# HSD17B2 Estradiol 17-beta-dehydrogenase 2, Sus scrofa

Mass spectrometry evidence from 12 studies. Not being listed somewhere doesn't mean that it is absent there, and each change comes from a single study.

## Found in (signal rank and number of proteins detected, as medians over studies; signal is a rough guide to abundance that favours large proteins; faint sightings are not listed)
- bladder urothelium | rank 54 of 490 (1 study)
- liver | rank 580 of 3700 (2 studies, 260 to 910)
- stomach fundus | rank 520 of 2400 (1 study)
- pancreas | rank 1400 of 6500 (2 studies, 1300 to 1500)
- lung | rank 860 of 2400 (1 study)
- kidney | rank 1100 of 3300 (1 study)
- jejunum | rank 1300 of 3500 (1 study)
- proximal colon | rank 1600 of 3500 (1 study)
- duodenum | rank 2100 of 3500 (1 study)
- stomach pylorus | rank 2000 of 3000 (1 study)
- lung | rank 3100 of 4600 (1 study)

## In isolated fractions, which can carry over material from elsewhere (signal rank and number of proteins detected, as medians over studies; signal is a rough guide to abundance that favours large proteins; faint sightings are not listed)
- liver, microsomes | rank 90 of 1600 (1 study)
- liver, microsomes | rank 190 of 1800 (1 study)

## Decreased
- PEDV infection vs uninfected control, in jejunum of 7-day-old piglets: quantified only in Control (n=7)